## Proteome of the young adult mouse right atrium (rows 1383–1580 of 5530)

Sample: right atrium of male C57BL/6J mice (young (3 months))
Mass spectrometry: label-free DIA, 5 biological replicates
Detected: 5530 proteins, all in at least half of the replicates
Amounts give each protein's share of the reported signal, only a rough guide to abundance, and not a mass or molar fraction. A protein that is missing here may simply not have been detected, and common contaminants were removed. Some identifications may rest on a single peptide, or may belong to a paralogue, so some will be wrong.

Nlrx1 – NLR family member X1 [45 ppm]
Copb2 – Coatomer subunit beta' [45 ppm]
Clip1 – CAP-Gly domain-containing linker protein 1 [44 ppm]
Ctsb – Cathepsin B [44 ppm]
Dysf – Dysferlin [44 ppm]
Fam98b – Protein FAM98B [44 ppm]
Eln – Elastin [44 ppm]
Lrp1 – Prolow-density lipoprotein receptor-related protein 1 [44 ppm]
Tspo – Translocator protein [44 ppm]
Psmd13 – 26S proteasome non-ATPase regulatory subunit 13 [44 ppm]
Plekha7 – Pleckstrin homology domain-containing family A member 7 [44 ppm]
Copb1 – Coatomer subunit beta [44 ppm]
Lamtor2 – Ragulator complex protein LAMTOR2 [44 ppm]
Bzw1 – eIF5-mimic protein 2 [44 ppm]
Clic5 – Chloride intracellular channel protein 5 [44 ppm]
Uso1 – General vesicular transport factor p115 [44 ppm]
Rbpms – RNA-binding protein with multiple splicing [44 ppm]
Gss – Glutathione synthetase [44 ppm]
Ube3a – Ubiquitin-protein ligase E3A [44 ppm]
Fscn1 – Fascin [44 ppm]
Glg1 – Golgi apparatus protein 1 [44 ppm]
Mob1b/Mob1a – MOB kinase activator 1B [44 ppm]
Acsf3 – Malonate--CoA ligase ACSF3, mitochondrial [44 ppm]
Rbm8a – RNA-binding protein 8A [44 ppm]
Naa15 – N-alpha-acetyltransferase 15, NatA auxiliary subunit [44 ppm]
Srsf4 – Serine/arginine-rich splicing factor 4 [44 ppm]
Yars1 – Tyrosine--tRNA ligase, cytoplasmic [43 ppm]
Pcmt1 – Protein-L-isoaspartate(D-aspartate) O-methyltransferase [43 ppm]
Mat2a – S-adenosylmethionine synthase isoform type-2 [43 ppm]
Kpna6 – Importin subunit alpha-7 [43 ppm]
Fmo5 – Flavin-containing monooxygenase 5 [43 ppm]
Ppm1a – Protein phosphatase 1A [43 ppm]
Map2k1 – Dual specificity mitogen-activated protein kinase kinase 1 [43 ppm]
Lclat1 – Lysocardiolipin acyltransferase 1 [43 ppm]
Mtx2 – Metaxin-2 [43 ppm]
Cobll1 – Cordon-bleu protein-like 1 [43 ppm]
Them4 – Acyl-coenzyme A thioesterase THEM4 [43 ppm]
Gcat – 2-amino-3-ketobutyrate coenzyme A ligase, mitochondrial [43 ppm]
Mcam – Cell surface glycoprotein MUC18 [43 ppm]
Tmx3 – Protein disulfide-isomerase TMX3 [43 ppm]
Hnrnpf – Heterogeneous nuclear ribonucleoprotein F [43 ppm]
Scrn2 – Secernin-2 [43 ppm]
Eif2s2 – Eukaryotic translation initiation factor 2 subunit 2 [43 ppm]
Crkl – Crk-like protein [42 ppm]
Atp6v0a1 – V-type proton ATPase 116 kDa subunit a 1 [42 ppm]
H2-D1 – H-2 class I histocompatibility antigen, D-B alpha chain [42 ppm]
Tmem33 – Transmembrane protein 33 [42 ppm]
Pepd – Xaa-Pro dipeptidase [42 ppm]
Limch1 – LIM and calponin homology domains-containing protein 1 [42 ppm]
Clpb – Mitochondrial disaggregase [42 ppm]
Inpp5a – Inositol polyphosphate-5-phosphatase A [42 ppm]
Farsb – Phenylalanine--tRNA ligase beta subunit [42 ppm]
Mrpl43 – Large ribosomal subunit protein mL43 [42 ppm]
Rrbp1 – Ribosome-binding protein 1 [42 ppm]
Ppcs – Phosphopantothenate--cysteine ligase [42 ppm]
P4hb – Protein disulfide-isomerase [42 ppm]
Trappc6b – Trafficking protein particle complex subunit 6B [42 ppm]
Hsd17b11 – Estradiol 17-beta-dehydrogenase 11 [42 ppm]
Ampd3 – AMP deaminase 3 [42 ppm]
Fetub – Fetuin-B [41 ppm]
Itih4 – Inter alpha-trypsin inhibitor, heavy chain 4 [41 ppm]
Upf1 – Regulator of nonsense transcripts 1 [41 ppm]
S100a13 – Protein S100-A13 [41 ppm]
Lrrc10 – Leucine-rich repeat-containing protein 10 [41 ppm]
Cd200 – OX-2 membrane glycoprotein [41 ppm]
H2bc7/H2bc14/H2bc3/… – Histone H2B type 1-F/J/L [41 ppm]
Mat2b – Methionine adenosyltransferase 2 subunit beta [41 ppm]
Kank2 – KN motif and ankyrin repeat domain-containing protein 2 [41 ppm]
Pank4 – 4'-phosphopantetheine phosphatase [41 ppm]
Itih2 – Inter-alpha-trypsin inhibitor heavy chain H2 [41 ppm]
Samhd1 – Deoxynucleoside triphosphate triphosphohydrolase SAMHD1 [41 ppm]
Osbp – Oxysterol-binding protein 1 [41 ppm]
Tecr – Very-long-chain enoyl-CoA reductase [41 ppm]
Srp68 – Signal recognition particle subunit SRP68 [41 ppm]
Cutc – Copper homeostasis protein cutC homolog [41 ppm]
Aarsd1 – Alanyl-tRNA editing protein Aarsd1 [41 ppm]
Ctps1 – CTP synthase 1 [41 ppm]
Atp2b4 – Plasma membrane calcium-transporting ATPase 4 [41 ppm]
Ppa1 – Inorganic pyrophosphatase [41 ppm]
Vcan – Versican core protein [41 ppm]
Sypl1 – Synaptophysin-like protein 1 [41 ppm]
Fermt3 – Fermitin family homolog 3 [41 ppm]
Nit2 – Omega-amidase NIT2 [41 ppm]
Icam2 – Intercellular adhesion molecule 2 [41 ppm]
Rhot2 – Mitochondrial Rho GTPase 2 [41 ppm]
Map1b – Microtubule-associated protein 1B [41 ppm]
Gucy1a1 – Guanylate cyclase soluble subunit alpha-1 [41 ppm]
Otub1 – Ubiquitin thioesterase OTUB1 [41 ppm]
Stx7 – Syntaxin-7 [41 ppm]
Nt5c2 – Cytosolic purine 5'-nucleotidase [41 ppm]
Nrap – Nebulin-related-anchoring protein [41 ppm]
Dpp3 – Dipeptidyl peptidase 3 [40 ppm]
Usp9x – Ubiquitin carboxyl-terminal hydrolase 9X [40 ppm]
Ca14 – Carbonic anhydrase 14 [40 ppm]
Atp2b1 – Plasma membrane calcium-transporting ATPase 1 [40 ppm]
Twf2 – Twinfilin-2 [40 ppm]
Xpo1 – Exportin-1 [40 ppm]
Nme3 – Nucleoside diphosphate kinase 3 [40 ppm]
Bag2 – BAG family molecular chaperone regulator 2 [40 ppm]
Mars1 – Methionine--tRNA ligase, cytoplasmic [40 ppm]
Emilin1 – EMILIN-1 [40 ppm]
Mrps9 – Small ribosomal subunit protein uS9m [40 ppm]
Mesd – LRP chaperone MESD [40 ppm]
Tbcb – Tubulin-folding cofactor B [40 ppm]
Dag1 – Dystroglycan 1 [40 ppm]
Prmt1 – Protein arginine N-methyltransferase 1 [40 ppm]
Nploc4 – Nuclear protein localization protein 4 homolog [40 ppm]
Hspb6 – Heat shock protein beta-6 [40 ppm]
Eif3g – Eukaryotic translation initiation factor 3 subunit G [40 ppm]
F11r – Junctional adhesion molecule A [40 ppm]
Ergic1 – Endoplasmic reticulum-Golgi intermediate compartment protein 1 [40 ppm]
Nedd8 – Ubiquitin-like protein NEDD8 [40 ppm]
Txnrd2 – Thioredoxin reductase 2, mitochondrial [40 ppm]
Srp54 – Signal recognition particle subunit SRP54 [40 ppm]
Lias – Lipoyl synthase, mitochondrial [40 ppm]
Psmd8 – 26S proteasome non-ATPase regulatory subunit 8 [40 ppm]
Csad – Cysteine sulfinic acid decarboxylase [40 ppm]
Epb41 – Protein 4.1 [39 ppm]
Bub3 – Mitotic checkpoint protein BUB3 [39 ppm]
Gimap4 – GTPase IMAP family member 4 [39 ppm]
Impa2 – Inositol monophosphatase 2 [39 ppm]
Mrps17 – Small ribosomal subunit protein uS17m [39 ppm]
Iscu – Iron-sulfur cluster assembly enzyme ISCU [39 ppm]
Aldh3a2 – Aldehyde dehydrogenase family 3 member A2 [39 ppm]
Itga6 – Integrin alpha-6 [39 ppm]
Pgm3 – Phosphoacetylglucosamine mutase [39 ppm]
Ctnnd1 – Catenin delta-1 [39 ppm]
Mrpl49 – Large ribosomal subunit protein mL49 [39 ppm]
Tial1 – Nucleolysin TIAR [39 ppm]
Mtfr1l – Mitochondrial fission regulator 1-like [39 ppm]
Lpcat3 – Lysophospholipid acyltransferase 5 [39 ppm]
Gbp2 – Guanylate-binding protein 2 [39 ppm]
Rock2 – Rho-associated protein kinase 2 [39 ppm]
Mapk14 – Mitogen-activated protein kinase 14 [39 ppm]
Cyth1 – Cytohesin-1 [39 ppm]
Cops7a – COP9 signalosome complex subunit 7a [38 ppm]
Dhx15 – ATP-dependent RNA helicase DHX15 [38 ppm]
Abcf1 – ATP-binding cassette sub-family F member 1 [38 ppm]
Rpl31 – Large ribosomal subunit protein eL31 [38 ppm]
Aars1 – Alanine--tRNA ligase, cytoplasmic [38 ppm]
Ap3b1 – AP-3 complex subunit beta-1 [38 ppm]
Fsd2 – Fibronectin type III and SPRY domain-containing protein 2 [38 ppm]
Mars2 – Methionine--tRNA ligase, mitochondrial [38 ppm]
Irgm1 – Immunity-related GTPase family M protein 1 [38 ppm]
Acy3 – N-acyl-aromatic-L-amino acid amidohydrolase (carboxylate-forming) [38 ppm]
Rab3d – Ras-related protein Rab-3D [38 ppm]
Sptb – Spectrin beta chain, erythrocytic [38 ppm]
Tubb2a – Tubulin beta-2A chain [38 ppm]
Wbp2 – WW domain-binding protein 2 [38 ppm]
Bag3 – BAG family molecular chaperone regulator 3 [38 ppm]
Rfk – Riboflavin kinase [38 ppm]
Cul2 – Cullin-2 [38 ppm]
Blvrb – Flavin reductase (NADPH) [38 ppm]
Akap1 – A-kinase anchor protein 1, mitochondrial [38 ppm]
Ambp – Protein AMBP [38 ppm]
Get4 – Golgi to ER traffic protein 4 homolog [38 ppm]
Eif4a3 – Eukaryotic initiation factor 4A-III [38 ppm]
Abhd10 – Palmitoyl-protein thioesterase ABHD10, mitochondrial [38 ppm]
Psmd2 – 26S proteasome non-ATPase regulatory subunit 2 [38 ppm]
Atpaf2 – ATP synthase mitochondrial F1 complex assembly factor 2 [38 ppm]
L3hypdh – Trans-L-3-hydroxyproline dehydratase [38 ppm]
Tmem223 – Transmembrane protein 223 [38 ppm]
Q8VE95 – UPF0598 protein C8orf82 homolog [38 ppm]
Phospho1 – Phosphoethanolamine/phosphocholine phosphatase [38 ppm]
Stom – Stomatin [38 ppm]
Hspa12a – Heat shock 70 kDa protein 12A [37 ppm]
Flnb – Filamin-B [37 ppm]
Myh10 – Myosin-10 [37 ppm]
Akr1e2 – 1,5-anhydro-D-fructose reductase [37 ppm]
Osbpl9 – Oxysterol-binding protein-related protein 9 [37 ppm]
Bpgm – Bisphosphoglycerate mutase [37 ppm]
Dpep1 – Dipeptidase 1 [37 ppm]
Gstt3 – Glutathione S-transferase theta-3 [37 ppm]
Sh3bgr – SH3 domain-binding glutamic acid-rich protein [37 ppm]
Arhgef7 – Rho guanine nucleotide exchange factor 7 [37 ppm]
Tns2 – Tensin-2 [37 ppm]
Ilf3 – Interleukin enhancer-binding factor 3 [37 ppm]
Arl1 – ADP-ribosylation factor-like protein 1 [37 ppm]
Rab22a – Ras-related protein Rab-22A [37 ppm]
Rnps1 – RNA-binding protein with serine-rich domain 1 [37 ppm]
Galk1 – Galactokinase [37 ppm]
P03987 – Ig gamma-3 chain C region [37 ppm]
Mrpl37 – Large ribosomal subunit protein mL37 [37 ppm]
Tmem38a – Trimeric intracellular cation channel type A [37 ppm]
Mrps22 – Small ribosomal subunit protein mS22 [37 ppm]
Rraga – Ras-related GTP-binding protein A [36 ppm]
Plaa – Phospholipase A-2-activating protein [36 ppm]
Mterf2 – Transcription termination factor 2, mitochondrial [36 ppm]
Pck2 – Phosphoenolpyruvate carboxykinase [GTP], mitochondrial [36 ppm]
Stub1 – E3 ubiquitin-protein ligase CHIP [36 ppm]
Pttg1ip – Pituitary tumor-transforming gene 1 protein-interacting protein [36 ppm]
Faf2 – FAS-associated factor 2 [36 ppm]
Mrps5 – Small ribosomal subunit protein uS5m [36 ppm]
Gnpda1 – Glucosamine-6-phosphate deaminase 1 [36 ppm]
Trappc5 – Trafficking protein particle complex subunit 5 [36 ppm]
Slk – STE20-like serine/threonine-protein kinase [36 ppm]
Dync1li2 – Cytoplasmic dynein 1 light intermediate chain 2 [36 ppm]
Nt5dc3 – 5'-nucleotidase domain-containing protein 3 [36 ppm]